Title: Lrrc1, Leucine-rich repeat-containing protein 1 in Mus musculus

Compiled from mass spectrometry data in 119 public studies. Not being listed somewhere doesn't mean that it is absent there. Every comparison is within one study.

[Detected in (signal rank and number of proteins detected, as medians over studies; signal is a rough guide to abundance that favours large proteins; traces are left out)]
- glomeruli | no. 1700 of 9700 (1 study)
- colon epithelium (Mus musculus with Citrobacter rodentium) | no. 1600 of 6300 (1 study)
- cortical thymic epithelial cells | no. 1200 of 2900 (1 study)
- intestinal crypt (Paneth cell-enriched) | no. 700 of 1000 (1 study)
- intestinal epithelial cells | no. 1900 of 7300 (1 study)
- KP-1 cells | no. 1400 of 3600 (1 study)
- kidney glomerulus | no. 2200 of 8800 (1 study)
- podocytes | no. 1800 of 5500 (2 studies, 970 to 2700)
- glomerulus | no. 2000 of 6100 (3 studies, 1800 to 2600)
- distal colon | no. 2100 of 6000 (1 study)
- proximal colon | no. 2000 of 5900 (1 study)
- hippocampal CA pyramidal cell layer | no. 1600 of 3800 (1 study)
- sperm | no. 1700 of 4200 (3 studies, 1400 to 1800)
- submandibular gland | no. 1800 of 3900 (1 study)
- ileum | no. 2200 of 6100 (1 study)
- pancreatic cancer cells | no. 2400 of 7100 (1 study)
- colon epithelial cells | no. 2000 of 4700 (5 studies, 1800 to 3200)
- dentate gyrus granule cell layer | no. 1800 of 3700 (1 study)
- large intestine | no. 2600 of 7300 (1 study)
- small intestine epithelium | no. 2100 of 4900 (1 study)
- brain endothelial cells | no. 2700 of 7200 (1 study)
- lung | no. 2600 of 6300 (13 studies, middle half 2000 to 3500)
- small intestine | no. 2500 of 6000 (2 studies, 1700 to 3400)
- KPK cells | no. 2100 of 3700 (1 study)
- gastric epithelial cells | no. 2400 of 4400 (1 study)
- sublingual gland | no. 2300 of 3900 (1 study)
- AML12 cells | no. 2300 of 4100 (1 study)
- cardiomyocytes | no. 2900 of 5800 (2 studies, 2700 to 3100)
- intestine | no. 3400 of 7600 (3 studies, 1700 to 3900)
- kidney | no. 3000 of 5900 (17 studies, middle half 2200 to 3600)
- left ventricle | no. 2800 of 4800 (3 studies, 2800 to 3600)
- heart | no. 2800 of 4600 (9 studies, middle half 2600 to 3000)
- E0771 cells | no. 3300 of 6000 (1 study)
- right ventricle | no. 3000 of 5000 (2 studies, 2900 to 3200)
- LM3 cells | no. 3300 of 5800 (1 study)
- stomach | no. 3800 of 7700 (3 studies, 2600 to 5200)
- intestinal organoids | no. 3200 of 5300 (2 studies, 2800 to 3600)
- BV-2 cells | no. 4000 of 8100 (1 study)
- gonadal adipose tissue | no. 3500 of 6400 (1 study)
- pancreatic islets | no. 4100 of 8400 (3 studies, 3800 to 4400)
- lung fibroblasts | no. 3700 of 7100 (1 study)
- thymus | no. 4000 of 7900 (2 studies, 3200 to 4700)
- colon | no. 4200 of 8800 (3 studies, 4100 to 4500)
- kidney tubules | no. 3500 of 6100 (2 studies, 3500 to 3600)
- embryonic stem cells | no. 3800 of 7000 (2 studies, 3200 to 4400)
- jejunum | no. 4000 of 7600 (2 studies, 3500 to 4600)
- small cell lung cancer cells | no. 3500 of 5700 (1 study)
- pancreas | no. 4100 of 7400 (2 studies, 3900 to 4300)
- MutuDC cells | no. 3900 of 6400 (1 study)
- testis | no. 4600 of 8400 (3 studies, 4300 to 4700)
- left atrium | no. 3800 of 5500 (1 study)
- B16-F10 cells | no. 4600 of 7400 (1 study)
- epididymal white adipose tissue | no. 4400 of 6700 (2 studies, 4000 to 4800)
- mast cells | no. 4400 of 6600 (1 study)
- embryo head | no. 4800 of 7400 (1 study)
- liver | no. 5300 of 8800 (2 studies, 3700 to 6800)
- brain | no. 5400 of 8900 (4 studies, 3000 to 6600)
- Th2 cells | no. 4800 of 7100 (1 study)
- forebrain | no. 5100 of 7600 (1 study)
- embryonic fibroblasts | no. 5600 of 8500 (2 studies, 5400 to 5800)
- MIN6 cells | no. 5600 of 8300 (1 study)

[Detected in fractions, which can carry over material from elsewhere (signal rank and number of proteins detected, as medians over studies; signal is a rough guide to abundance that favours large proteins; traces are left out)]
- intestine, integral membranes | no. 390 of 1900 (1 study)

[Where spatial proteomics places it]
- plasma membrane (UniProt gives cytoplasm and membrane) | E14TG2a cells

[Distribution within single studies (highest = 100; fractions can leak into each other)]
- podocytes 100, mesangial cells 5
- kidney 100, brain 29, liver 24
- lung 100, kidney 96, large intestine 92, stomach 90, down to spleen 29
- fractions of 4T1 cells: blebbisomes 100, small extracellular vesicles 95, large extracellular vesicles 55, motile vesicles 22, down to 2800 g pellet 16

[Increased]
- TLR9 ligand added vs none, in wild-type B cells stimulated with anti-IgM and anti-CD40, in splenic CD23+ B cells from mice, purified and stimulated in vitro: 1.4× (n=4)
- TLR9 ligand added vs none, in Rock1 knockout B cells stimulated with anti-IgM and anti-CD40, in splenic CD23+ B cells from mice, purified and stimulated in vitro: 1.3× (n=4)
- epithelial Dhps deletion vs floxed control, both infected with Citrobacter rodentium, in isolated colonic epithelial cells of mice: 2× (n=3)
- 72 h of epiblast-like cell induction vs untreated, in mouse embryonic stem cells (E14TG2a) differentiated towards epiblast-like cells: 2.6× (n=4)
- 4 weeks vs 1 week of age, in kidney of C57BL/6J mice: 1.5× (n=10)
- osmotic stress (sucrose 450 mosm/L, 24 h) vs control medium, both mock transfected, in mouse embryonic fibroblast (MEF) cells: 1.9× (n=5)

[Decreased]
- Compound 27 Elovl1 inhibitor (5 days) vs vehicle, in cytoplasmic fraction of bone marrow cells from INR leukemic mice co-cultured with bone marrow endothelial cells: 1.6× (n=3)
- sorafenib vs DMSO, in C2C12 mouse myotubes: 1.8× (n=3)
- wild-type C. rodentium-attached cells (6 dpi) vs uninfected, in EpCAM+ colonic epithelial cells sorted from distal colon of C57BL/6 mice: 2× (n=3)
- CRM12 C. rodentium-attached cells (6 dpi) vs uninfected, in EpCAM+ colonic epithelial cells sorted from distal colon of C57BL/6 mice: 2× (n=3)
- heterozygous Chchd10 mutant knock-in vs wild type, in heart tissue of mice: 1.4× (n=4)
- AAV wild-type Rbm20 vs PBS, in wild-type mice, in hearts of mice: 1.3× (n=4)
- unilateral ureteral obstruction vs sham operation, in kidney of adult mice: 1.6× (n=5)
- anti-THSD7A IgG vs control IgG, in wild-type mice, in isolated glomeruli of mice: 1.6× (n=7)
- bleomycin-induced fibrosis at day 28 vs healthy day 0, in lung tissue of mice: 1.7× (n=4)
- bleomycin vs saline, in Vcan heterozygous mice, in lung tissue of mice: 1.8× (n=3)
- bleomycin (21 days) vs PBS, in wild type, in lung of adult C57BL/6J mice: 1.4× (n=3)
- CpG vs mock, in MutuDC dendritic cell line from mouse: 2.5× (n=3)
- Pkp2 conditional knockout vs control, in right ventricle of mice: 1.3× (n=5)

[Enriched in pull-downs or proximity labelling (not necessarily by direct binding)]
- cilia-targeted BioID2 vs BioID2 alone, both wild type, in streptavidin pull-downs from biotin-labelled mouse IMCD3 cells: 2.1× (n=6, technical repeats)

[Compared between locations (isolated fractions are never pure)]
- MoVes vs small EVs, in extracellular vesicles from mouse 4T1 breast cancer cells: 3.4× lower (n=3)
- MoVes vs large EVs, in extracellular vesicles from mouse 4T1 breast cancer cells: 2.5× lower (n=3)
- villi vs crypts, both pair-fed, in Mus musculus: 1.5× higher (n=7)
- kidney vs brain, in Mus musculus: 3.4× higher (n=2)
- kidney vs liver, ZT4, in Mus musculus nuclear extract: quantified only in Kidney ZT4 (n=3)
- kidney vs liver, ZT7, in Mus musculus nuclear extract: quantified only in Kidney ZT7 (n=3)
- kidney vs liver, ZT10, in Mus musculus nuclear extract: quantified only in Kidney ZT10 (n=3)
- lung vs liver, ZT7, in Mus musculus nuclear extract: quantified only in Lung ZT7 (n=3)
- lung vs liver, ZT10, in Mus musculus nuclear extract: quantified only in Lung ZT10 (n=3)
- podocytes vs endothelial cells, in Mus musculus: 51× higher (n=5)
- right atrium vs right ventricle, in heart tissue of mice: 1.7× lower (n=3)

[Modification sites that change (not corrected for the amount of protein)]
- S456 phosphorylation (Q80VQ1): Fgfr2 lacking exon 18 overexpression vs GFP, in mouse NMuMG mammary epithelial cells stably expressing the indicated construct: 1.8× lower (n=4)
- S456 phosphorylation (Q80VQ1): Fgfr2 lacking exon 18 vs full-length Fgfr2, in mouse NMuMG mammary epithelial cells stably expressing the indicated construct: 1.7× lower (n=4)
- S456 phosphorylation (Q80VQ1): Fgfr2 lacking exon 18 fused to Bicc1 vs full-length Fgfr2 fused to Bicc1, in mouse NMuMG mammary epithelial cells stably expressing the indicated construct: 2.1× lower (n=3)